DNA ligase (LIG3), Bos taurus [F1MQY1]

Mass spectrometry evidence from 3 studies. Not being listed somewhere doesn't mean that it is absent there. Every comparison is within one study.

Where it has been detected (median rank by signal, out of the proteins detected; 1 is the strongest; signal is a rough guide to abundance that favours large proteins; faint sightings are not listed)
* blastocyst — rank 1000 of 2000 (1 study)
* sperm — rank 1200 of 2500 (1 study)
* MDBK cells — rank 1400 of 3100 (1 study)
* MDBK cells (Bos taurus with Caprine alphaherpesvirus 1) — rank 1400 of 3100 (1 study)